Title: psmb13a, Proteasome subunit beta in Danio rerio

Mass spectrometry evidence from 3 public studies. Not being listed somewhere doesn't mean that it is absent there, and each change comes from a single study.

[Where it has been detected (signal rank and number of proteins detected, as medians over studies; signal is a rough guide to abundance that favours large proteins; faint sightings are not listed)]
* gut  rank 160 of 480 (1 study)
* sperm  rank 1700 of 4700 (1 study)
* PAC2 cells  rank 4200 of 6400 (1 study)

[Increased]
* day 14 (stationary phase) vs day 8 (exponential phase) [zebrafish PAC2 embryonic cell line cultured cells]: 1.5× (n=4)